leuB – 3-isopropylmalate dehydrogenase in Pseudomonas aeruginosa

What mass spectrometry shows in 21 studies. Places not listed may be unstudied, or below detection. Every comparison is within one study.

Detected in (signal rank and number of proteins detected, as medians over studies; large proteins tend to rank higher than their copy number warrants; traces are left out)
pellicle biofilm	#160 of 1800 (1 study)
cultured cells	#650 of 2700 (16 studies, middle half 440 to 900)
intracellular in epithelial cells (Pseudomonas aeruginosa with Homo sapiens)	#930 of 4200 (1 study)
cultured cells (Pseudomonas aeruginosa with Pseudomonas phage phiKZ)	#940 of 3000 (2 studies, 880 to 1000)
cultured cells (Pseudomonas aeruginosa with Pseudomonas phage WCHPA-P1)	#1400 of 3400 (1 study)

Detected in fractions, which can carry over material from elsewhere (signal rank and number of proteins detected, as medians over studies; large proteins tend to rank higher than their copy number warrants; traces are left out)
cultured cells, culture medium	#140 of 590 (1 study)
cultured cells, cell surface	#270 of 930 (1 study)
cultured cells, membranes	#700 of 3600 (1 study)

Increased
nutrient-replete growth vs 48 h nitrogen starvation — Pseudomonas aeruginosa UCBPP-PA14 cells in MOPS minimal medium — 2.7× (n=4)

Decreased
carbenicillin (4 h) vs untreated 4 h control — Pseudomonas aeruginosa clinical isolate LESB58 grown in cation-adjusted Mueller-Hinton broth — 1.7× (n=4)